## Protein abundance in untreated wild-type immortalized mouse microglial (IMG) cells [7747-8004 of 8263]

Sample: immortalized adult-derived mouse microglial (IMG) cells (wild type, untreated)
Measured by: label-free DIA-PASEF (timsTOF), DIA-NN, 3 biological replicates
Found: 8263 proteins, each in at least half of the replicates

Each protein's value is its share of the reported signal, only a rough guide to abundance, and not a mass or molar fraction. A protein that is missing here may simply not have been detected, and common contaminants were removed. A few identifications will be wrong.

rank,gene,description,share (ppm)
7747,Vti1a,Vesicle transport through interaction with t-SNAREs homolog 1A,4.3
7748,Tbc1d20,TBC1 domain family member 20,4.3
7749,Rapgef5,Rap guanine nucleotide exchange factor 5,4.2
7750,Msl1,Male-specific lethal 1 homolog,4.2
7751,Fktn,Ribitol-5-phosphate transferase FKTN,4.2
7752,Spire1,Protein spire homolog 1,4.2
7753,Tcf4,Transcription factor 4,4.2
7754,Pomgnt2,"Protein O-linked-mannose beta-1,4-N-acetylglucosaminyltransferase 2",4.2
7755,Znf639,Zinc finger protein 639,4.2
7756,Endov,Endonuclease V,4.2
7757,Hmg20b,SWI/SNF-related matrix-associated actin-dependent regulator of chromatin subfamily E member 1-related,4.2
7758,Itgb4,Integrin beta-4,4.2
7759,Coa8,Cytochrome c oxidase assembly factor 8,4.2
7760,St7l,Suppressor of tumorigenicity 7 protein-like,4.2
7761,Cluap1,Clusterin-associated protein 1,4.2
7762,Csf1,Macrophage colony-stimulating factor 1,4.2
7763,Rrad,GTP-binding protein RAD,4.2
7764,Zc3hav1l,Zinc finger CCCH-type antiviral protein 1-like,4.1
7765,Cenpa,Histone H3-like centromeric protein A,4.1
7766,Opcml,Opioid-binding protein/cell adhesion molecule-like,4.1
7767,Tgfbr2,TGF-beta receptor type-2,4.1
7768,Usp12,Ubiquitin carboxyl-terminal hydrolase 12,4.1
7769,Fdxacb1,Ferredoxin-fold anticodon-binding domain-containing protein 1 homolog,4.1
7770,Psma8,Proteasome subunit alpha type-8,4.1
7771,Cyth2,Cytohesin-2,4.1
7772,Phospho1,Phosphoethanolamine/phosphocholine phosphatase,4.1
7773,Tmem184c,Transmembrane protein 184C,4.1
7774,Zfp111,Zfp111 protein,4.1
7775,Rnf139,E3 ubiquitin-protein ligase RNF139,4.1
7776,Iqsec2,IQ motif and SEC7 domain-containing protein 2,4.1
7777,Med30,Mediator of RNA polymerase II transcription subunit 30,4.1
7778,Ptpn22,Tyrosine-protein phosphatase non-receptor type 22,4.1
7779,Poll,DNA polymerase lambda,4.1
7780,Tmem161a,Transmembrane protein 161A,4.1
7781,Ska1,SKA complex subunit 1,4.1
7782,Ndfip1,NEDD4 family-interacting protein 1,4.1
7783,Tmem248,Transmembrane protein 248,4.1
7784,P2ry6,P2Y purinoceptor 6,4
7785,Grtp1,Growth hormone-regulated TBC protein 1,4
7786,Prr3,Proline-rich protein 3,4
7787,Ptafr,Platelet-activating factor receptor,4
7788,Tlr8,Toll-like receptor 8,4
7789,Cep72,Centrosomal protein of 72 kDa,4
7790,Slx4ip,Protein SLX4IP,4
7791,Tbc1d14,TBC1 domain family member 14,4
7792,Stard9,StAR-related lipid transfer protein 9,4
7793,Nek3,Serine/threonine-protein kinase Nek3,4
7794,Zfat,Zinc finger protein ZFAT,4
7795,Brk1,Protein BRICK1,4
7796,Atp5mc2,"ATP synthase F(0) complex subunit C2, mitochondrial",4
7797,Tmem62,Transmembrane protein 62,4
7798,Ttc28,Tetratricopeptide repeat protein 28,4
7799,Fam193b,Protein FAM193B,4
7800,Tp53bp2,Apoptosis-stimulating of p53 protein 2,4
7801,Lrp12,Low-density lipoprotein receptor-related protein 12,4
7802,Zgrf1,5'-3' DNA helicase ZGRF1,4
7803,Vgll4,Transcription cofactor vestigial-like protein 4,4
7804,Prrg4,Transmembrane gamma-carboxyglutamic acid protein 4,4
7805,Col4a1,Collagen alpha-1(IV) chain,4
7806,Ten1,CST complex subunit TEN1,4
7807,Pabir1,P2R1A-PPP2R2A-interacting phosphatase regulator 1,4
7808,Sac3d1,SAC3 domain-containing protein 1,4
7809,Zbed4,Zinc finger BED domain-containing protein 4,4
7810,Cbx2,Chromobox protein homolog 2,4
7811,Top1mt,"DNA topoisomerase I, mitochondrial",4
7812,Dtx4,E3 ubiquitin-protein ligase DTX4,4
7813,Hhex,Hematopoietically-expressed homeobox protein Hhex,4
7814,Cep135,Centrosomal protein of 135 kDa,4
7815,R3hcc1,R3H and coiled-coil domain-containing protein 1,3.9
7816,Mcm8,DNA helicase MCM8,3.9
7817,Poc1b,POC1 centriolar protein homolog B,3.9
7818,Ulk3,Serine/threonine-protein kinase ULK3,3.9
7819,Kctd18,Potassium channel tetramerisation domain-containing 18,3.9
7820,Fbxo46,F-box only protein 46,3.9
7821,Enpp4,Bis(5'-adenosyl)-triphosphatase enpp4,3.9
7822,Metrnl,Meteorin-like protein,3.9
7823,Ryr1,Ryanodine receptor 1,3.9
7824,Bcl2l11,Bcl-2-like protein 11,3.9
7825,Nabp2,SOSS complex subunit B1,3.9
7826,Cbx6,Chromobox protein homolog 6,3.9
7827,Spc24,Kinetochore protein Spc24,3.9
7828,Mcur1,Mitochondrial calcium uniporter regulator 1,3.9
7829,Med12l,Mediator of RNA polymerase II transcription subunit 12-like protein,3.9
7830,Dnah2,Dynein axonemal heavy chain 2,3.9
7831,Armc5,Armadillo repeat-containing protein 5,3.9
7832,Etv3,ETS translocation variant 3,3.9
7833,Abhd17a,Alpha/beta hydrolase domain-containing protein 17A,3.9
7834,Uvssa,UV-stimulated scaffold protein A,3.9
7835,Dolk,Dolichol kinase,3.8
7836,Coprs,Coordinator of PRMT5 and differentiation stimulator,3.8
7837,Fam219b,Protein FAM219B,3.8
7838,Fut8,"Alpha-(1,6)-fucosyltransferase",3.8
7839,Tsc22d1,TSC22 domain family protein 1,3.8
7840,Pced1b,PC-esterase domain-containing protein 1B,3.8
7841,Tceanc2,Transcription elongation factor A N-terminal and central domain-containing protein 2,3.8
7842,Dnajb9,DnaJ homolog subfamily B member 9,3.8
7843,Pnpla8,Calcium-independent phospholipase A2-gamma,3.8
7844,Katnbl1,KATNB1-like protein 1,3.8
7845,Gm10130,Predicted gene 10130,3.8
7846,Phlda3,Pleckstrin homology-like domain family A member 3,3.8
7847,Pcgf5,Polycomb group RING finger protein 5,3.8
7848,Tab3,TGF-beta-activated kinase 1 and MAP3K7-binding protein 3,3.8
7849,Srr,Serine racemase,3.8
7850,Mllt6,Myeloid/lymphoid or mixed-lineage leukemia,3.8
7851,Smurf2,E3 ubiquitin-protein ligase SMURF2,3.8
7852,Gpatch3,G patch domain-containing protein 3,3.8
7853,Ankle1,Ankyrin repeat and LEM domain-containing protein 1,3.8
7854,Manea,"Glycoprotein endo-alpha-1,2-mannosidase",3.8
7855,Ddhd1,Phospholipase DDHD1,3.8
7856,Kiaa1328,Protein hinderin,3.8
7857,Sdc1,Syndecan-1,3.7
7858,Mknk2,MAP kinase-interacting serine/threonine-protein kinase 2,3.7
7859,Ceacam1,Cell adhesion molecule CEACAM1,3.7
7860,Eeig2,EEIG family member 2,3.7
7861,Syn1,Synapsin-1,3.7
7862,Arel1,Apoptosis-resistant E3 ubiquitin protein ligase 1,3.7
7863,Scmh1,Polycomb protein SCMH1,3.7
7864,Xbp1,X-box-binding protein 1,3.7
7865,Fmnl2,Formin-like protein 2,3.7
7866,Oip5,Protein Mis18-beta,3.7
7867,Pof1b,Protein POF1B,3.7
7868,Nudt22,Uridine diphosphate glucose pyrophosphatase NUDT22,3.7
7869,Pprc1,Peroxisome proliferator-activated receptor gamma coactivator-related protein 1,3.7
7870,Matn1,Matrilin-1,3.7
7871,Fv1,Friend virus susceptibility protein 1,3.7
7872,Rgl1,Ral guanine nucleotide dissociation stimulator-like 1,3.7
7873,Hddc2,5'-deoxynucleotidase HDDC2,3.6
7874,Snapin,SNARE-associated protein Snapin,3.6
7875,Tasp1,Threonine aspartase 1,3.6
7876,Ube2w,Ubiquitin-conjugating enzyme E2 W,3.6
7877,Lins1,Protein Lines homolog 1,3.6
7878,Ogfod2,2-oxoglutarate and iron-dependent oxygenase domain-containing protein 2,3.6
7879,Dop1b,Protein DOP1B,3.6
7880,Hmgxb3,HMG box domain-containing 3,3.6
7881,Dcun1d4,DCN1-like protein 4,3.6
7882,Ankrd26,Ankyrin repeat domain-containing protein 26,3.6
7883,Tnfaip3,Tumor necrosis factor alpha-induced protein 3,3.6
7884,Rusc2,AP-4 complex accessory subunit RUSC2,3.6
7885,Cdkn1b,Cyclin-dependent kinase inhibitor 1B,3.6
7886,Wnk2,Serine/threonine-protein kinase WNK2,3.6
7887,Klf16,Krueppel-like factor 16,3.6
7888,Pja1,E3 ubiquitin-protein ligase Praja-1,3.6
7889,Mif4gd,MIF4G domain-containing protein,3.6
7890,Znf296,Zinc finger protein 296,3.6
7891,Plk2,Serine/threonine-protein kinase PLK2,3.6
7892,Rbm48,RNA-binding protein 48,3.6
7893,Vps37c,Vacuolar protein sorting-associated protein 37C,3.6
7894,Herpud2,Homocysteine-responsive endoplasmic reticulum-resident ubiquitin-like domain member 2 protein,3.6
7895,Ttc39b,Tetratricopeptide repeat protein 39B,3.6
7896,Trim37,E3 ubiquitin-protein ligase TRIM37,3.6
7897,Dpf1,Zinc finger protein neuro-d4,3.6
7898,Zfp280b,Zinc finger protein 280B,3.6
7899,L3hypdh,Trans-L-3-hydroxyproline dehydratase,3.5
7900,Klhl18,Kelch-like protein 18,3.5
7901,Mfsd14b,Hippocampus abundant transcript-like protein 1,3.5
7902,Gfod2,Glucose-fructose oxidoreductase domain-containing protein 2,3.5
7903,Ppp1r9a,"Protein phosphatase 1, regulatory subunit 9A",3.5
7904,Akap7,A-kinase anchor protein 7 isoform gamma,3.5
7905,Oasl1,2'-5'-oligoadenylate synthase-like protein 1,3.5
7906,Zfp64,Zinc finger protein 64,3.5
7907,Gask1b,Golgi-associated kinase 1B,3.5
7908,Snapc3,snRNA-activating protein complex subunit 3,3.5
7909,Shpk,Sedoheptulokinase,3.5
7910,Acap3,"ArfGAP with coiled-coil, ankyrin repeat and PH domains 3",3.5
7911,Snrnp35,U11/U12 small nuclear ribonucleoprotein 35 kDa protein,3.5
7912,Dffb,DNA fragmentation factor subunit beta,3.5
7913,Stard8,StAR-related lipid transfer protein 8,3.5
7914,Hsd3b7,3 beta-hydroxysteroid dehydrogenase type 7,3.5
7915,Zxdc,Zinc finger protein ZXDC,3.5
7916,Dtnb,Dystrobrevin beta,3.5
7917,Zfp991,Zinc finger protein 993,3.5
7918,Rgs2,Regulator of G-protein signaling 2,3.5
7919,Dmtf1,Cyclin-D-binding Myb-like transcription factor 1,3.5
7920,Zfp933,Zinc finger protein 933,3.4
7921,Dnajb2,DnaJ homolog subfamily B member 2,3.4
7922,2310061I04Rik,RIKEN cDNA 2310061I04 gene,3.4
7923,Zfp106,Zinc finger protein 106,3.4
7924,Tnip3,TNFAIP3-interacting protein 3,3.4
7925,Ssx2ip,Afadin- and alpha-actinin-binding protein,3.4
7926,Helq,Helicase POLQ-like,3.4
7927,Ppp1r12b,Protein phosphatase 1 regulatory subunit 12B,3.4
7928,Fbxo31,F-box only protein 31,3.4
7929,Fan1,Fanconi-associated nuclease 1,3.4
7930,Tmem183,Transmembrane protein 183,3.4
7931,Myo9a,Unconventional myosin-IXa,3.4
7932,Troap,Tastin,3.4
7933,Arf3,ADP-ribosylation factor 3,3.4
7934,Zfp729b,AA987161 protein,3.4
7935,Camkmt,Calmodulin-lysine N-methyltransferase,3.4
7936,Gskip,GSK3B-interacting protein,3.4
7937,Bcorl1,BCL-6 corepressor-like protein 1,3.4
7938,Xaf1,XIAP-associated factor 1,3.4
7939,Fam169a,Soluble lamin-associated protein of 75 kDa,3.4
7940,Znf496,Zinc finger protein 496,3.4
7941,Ndrg2,Protein NDRG2,3.4
7942,Ccl2,C-C motif chemokine 2,3.4
7943,Spata13,Spermatogenesis-associated protein 13,3.3
7944,Sfmbt2,Scm-like with four MBT domains protein 2,3.3
7945,Nr1h2,Oxysterols receptor LXR-beta,3.3
7946,Ppp2r5b,Serine/threonine-protein phosphatase 2A 56 kDa regulatory subunit beta isoform,3.3
7947,Nfe2l1,Endoplasmic reticulum membrane sensor NFE2L1,3.3
7948,Adcy9,Adenylate cyclase type 9,3.3
7949,Zbed6,Zinc finger BED domain-containing protein 6,3.3
7950,Ndfip2,NEDD4 family-interacting protein 2,3.3
7951,Plk4,Serine/threonine-protein kinase PLK4,3.3
7952,Zfhx4,Zinc finger homeobox protein 4,3.3
7953,Cgrrf1,Cell growth regulator with RING finger domain protein 1,3.3
7954,Nthl1,Endonuclease III-like protein 1,3.2
7955,Ercc5,DNA excision repair protein ERCC-5,3.2
7956,Ccdc90b,"Coiled-coil domain-containing protein 90B, mitochondrial",3.2
7957,Mdm1,Nuclear protein MDM1,3.2
7958,Ankrd13b,Ankyrin repeat domain-containing protein 13B,3.2
7959,Tle1,Transducin-like enhancer protein 1,3.2
7960,Slc35c2,Solute carrier family 35 member C2,3.2
7961,Lrp10,Low-density lipoprotein receptor-related protein 10,3.2
7962,Dgcr2,Integral membrane protein DGCR2/IDD,3.2
7963,Med8,Mediator of RNA polymerase II transcription subunit 8,3.2
7964,Ccdc61,Centrosomal protein CCDC61,3.2
7965,C1qa,Complement C1q subcomponent subunit A,3.2
7966,Slx4,Structure-specific endonuclease subunit SLX4,3.2
7967,Vhl,von Hippel-Lindau disease tumor suppressor,3.2
7968,Panx1,Pannexin-1,3.2
7969,Zfp26,Zinc finger protein 26,3.2
7970,Pard6b,Partitioning defective 6 homolog beta,3.2
7971,Sh3rf1,E3 ubiquitin-protein ligase SH3RF1,3.2
7972,Snx19,Sorting nexin-19,3.2
7973,Cenpm,Centromere protein M,3.2
7974,Ap3s2,AP-3 complex subunit sigma-2,3.2
7975,Cdk20,Cyclin-dependent kinase 20,3.2
7976,Tulp4,Tubby-related protein 4,3.2
7977,Nfe2l2,Nuclear factor erythroid 2-related factor 2,3.2
7978,Rc3h2,Roquin-2,3.2
7979,Znhit1,Zinc finger HIT domain-containing protein 1,3.1
7980,Gas2,Growth arrest-specific protein 2,3.1
7981,Frs2,Fibroblast growth factor receptor substrate 2,3.1
7982,Mapkbp1,Mitogen-activated protein kinase-binding protein 1,3.1
7983,Znf672,Zinc finger protein 672,3.1
7984,Mks1,Tectonic-like complex member MKS1,3.1
7985,Oser1,Oxidative stress-responsive serine-rich protein 1,3.1
7986,Ppp6r2,Serine/threonine-protein phosphatase 6 regulatory subunit 2,3.1
7987,9430038I01Rik,RIKEN cDNA 9430038I01 gene,3.1
7988,Slc25a23,Mitochondrial adenyl nucleotide antiporter SLC25A23,3.1
7989,Dvl1,Segment polarity protein dishevelled homolog DVL-1,3.1
7990,Ttc32,Tetratricopeptide repeat protein 32,3.1
7991,P4ha2,Prolyl 4-hydroxylase subunit alpha-2,3.1
7992,Micall1,MICAL-like protein 1,3.1
7993,mt-Nd2,NADH-ubiquinone oxidoreductase chain 2,3.1
7994,Chtf8,Chromosome transmission fidelity protein 8 homolog,3.1
7995,Cep63,Centrosomal protein of 63 kDa,3.1
7996,Ap5s1,AP-5 complex subunit sigma-1,3.1
7997,Senp2,Sentrin-specific protease 2,3.1
7998,Ccp110,Centriolar coiled-coil protein of 110 kDa,3.1
7999,Arl5b,ADP-ribosylation factor-like protein 5B,3.1
8000,Tmem35b,Transmembrane protein 35B,3.1
8001,Klhl15,Kelch-like protein 15,3.1
8002,Cyp4f16,Cytochrome P450 CYP4F16,3.1
8003,Cdkn2c,Cyclin-dependent kinase 4 inhibitor C,3
8004,Dcun1d3,DCN1-like protein 3,3